Title: Mt1, Metallothionein-1 in Rattus norvegicus

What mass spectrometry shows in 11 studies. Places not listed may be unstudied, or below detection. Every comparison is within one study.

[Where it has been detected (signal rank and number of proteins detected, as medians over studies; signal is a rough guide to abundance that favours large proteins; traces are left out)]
* bone marrow mesenchymal stromal cells | #870 of 7300 (1 study)
* kidney | #1300 of 5100 (3 studies, 650 to 2400)
* testis | #1300 of 4200 (2 studies, 790 to 1800)
* primary hepatocytes | #1300 of 2200 (1 study)
* cardiomyocytes | #3400 of 5500 (1 study)

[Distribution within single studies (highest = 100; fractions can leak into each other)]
* testis 100, kidney 65
* microvascular fragment spheroids 100, angiotumoroids 29, tumor cell spheroids 5

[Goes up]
* angiotumoroid (tumor cells plus microvascular fragments) vs tumor cell spheroid — angiotumoroids of primary rat breast tumor cells co-cultured with adipose-derived microvascular fragments in low-attachment culture vs spheroids of primary rat breast tumor cells grown in low-attachment culture — 5.7x (n=4)
* NHE6 knockout vs wild type — hippocampus of young (1.5-month-old) male rats — 2x (n=7)
* NHE6 knockout vs wild type — hippocampus of 8.5-month-old male rats — 2.5x (n=7)
* low-dose disulfiram vs control diet — liver of adult male Sprague-Dawley rats fed a standard diet — 10x (n=8)
* high-dose disulfiram vs control diet — liver of adult male Sprague-Dawley rats fed a standard diet — 61x (n=8)
* dexamethasone vs untreated, both at 24 h — primary liver sinusoidal endothelial cells from male Sprague Dawley rats, cultured on collagen — 2.6x (n=3)
* dexamethasone plus IL-1β vs IL-1β alone, at 24 h — primary liver sinusoidal endothelial cells from male Sprague Dawley rats, cultured on collagen — 2.8x (n=3)
* cryoapplication spinal cord injury site vs intact (15 h) — spinal cord of adult Sprague-Dawley rats — 4.8x (n=2)

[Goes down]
* angiotumoroid (tumor cells plus microvascular fragments) vs microvascular fragment spheroid — angiotumoroids of primary rat breast tumor cells co-cultured with adipose-derived microvascular fragments in low-attachment culture vs spheroids of rat adipose-derived microvascular fragments grown in low-attachment culture — 3.4x (n=4)

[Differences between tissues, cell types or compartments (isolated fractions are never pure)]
* lung vs kidney — Rattus norvegicus — quantified only in kidney (n=4)
* testis vs liver, both fresh frozen — Rattus norvegicus — 3.4x higher (n=4)
* testis vs kidney — Rattus norvegicus — 1.6x higher (n=4)